# PRPF18 PRP18 homolog, Gallus gallus

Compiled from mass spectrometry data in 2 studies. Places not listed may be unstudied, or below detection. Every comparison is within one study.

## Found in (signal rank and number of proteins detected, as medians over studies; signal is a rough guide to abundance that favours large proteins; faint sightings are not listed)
DT40 cells	#2400 of 6100 (1 study)
chondrogenic micromass culture	#3700 of 5900 (1 study)

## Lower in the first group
chondrogenic micromass cultures from chicken embryonic limb bud chondroprogenitor cells | day 15 vs day 1 of chondrogenic culture | quantified only in Day 1 (n=3)
chondrogenic micromass cultures from chicken embryonic limb bud chondroprogenitor cells | day 6 vs day 1 of chondrogenic culture | 1.6x (n=3)